Mus musculus Cdk10 (Cyclin-dependent kinase 10)

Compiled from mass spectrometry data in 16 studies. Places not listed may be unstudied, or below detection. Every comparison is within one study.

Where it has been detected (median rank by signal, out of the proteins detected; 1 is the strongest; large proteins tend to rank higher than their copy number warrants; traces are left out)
- pelvis [#2400 of 6100 (1 study)]
- forearm bone [#3000 of 6400 (1 study)]
- microglia [#4100 of 8500 (2 studies, 3100 to 5100)]
- E0771 cells [#4100 of 6000 (1 study)]
- CD8+ T cells [#4700 of 7700 (1 study)]
- embryonic stem cells [#4300 of 6300 (2 studies, 2800 to 5700)]
- CD4+ T cells [#4600 of 7200 (2 studies, 4200 to 4900)]

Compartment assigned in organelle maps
- nucleus (UniProt gives cytoplasm and cytoskeleton) [liver]

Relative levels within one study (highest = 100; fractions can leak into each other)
- fractions of 4T1 cells: blebbisomes 100, small extracellular vesicles 6

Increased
- activated vs naive, in primary B cells from mouse lymph nodes: 2x (n=3)
- 2i + LIF medium vs serum + LIF medium, in 46C mouse embryonic stem cells: 4.9x (n=2)

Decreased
- Myc knockout vs control, in splenic follicular B cells from mice, sorted and activated in culture with anti-IgM and IL-4 for 24 h: 2x (n=3)
- Compound 27 Elovl1 inhibitor (7 days) vs vehicle, in membrane fraction of bone marrow cells from INR leukemic mice co-cultured with bone marrow endothelial cells: 1.7x (n=3)
- zygotene vs leptotene spermatocytes, in sorted male germ cells from mouse testis: 2.2x (n=3)

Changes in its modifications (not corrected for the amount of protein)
- T196 phosphorylation (Q3UMM4): BVD-523 vs no inhibitor, Erk1 R84S, day 3, in mouse NIH3T3 cell clones stably expressing human Erk1: 2.4x higher (n=3)